Chlamydomonas reinhardtii CHLRE_12g514600v5 – Uncharacterized protein

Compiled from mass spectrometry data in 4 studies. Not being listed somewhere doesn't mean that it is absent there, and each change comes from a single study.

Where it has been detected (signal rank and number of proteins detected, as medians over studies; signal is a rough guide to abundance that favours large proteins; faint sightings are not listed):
- cultured cells: #3500 of 9200 (2 studies, 2600 to 4300)

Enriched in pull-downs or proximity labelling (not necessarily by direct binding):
- anti-HA pull-downs of plastid ribosomes (uL5c-HA) from Chlamydomonas reinhardtii CC-1690 cells vs anti-HA pull-downs from Chlamydomonas reinhardtii CC-1690 cells without HA-tagged protein; uL5c-HA pull-down vs untagged control, both after 180 min at 40 °C: quantified only in L5-HA 180 min heat (n=3)

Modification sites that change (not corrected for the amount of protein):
- S317 phosphorylation (CHLRE_12g514600v5): Chlamydomonas reinhardtii cells grown photoautotrophically in TP medium (strains CC-124, CC-125 and CC-4375 IFT46::YFP); high light for 24 h vs normal light: 2.6× lower (n=12)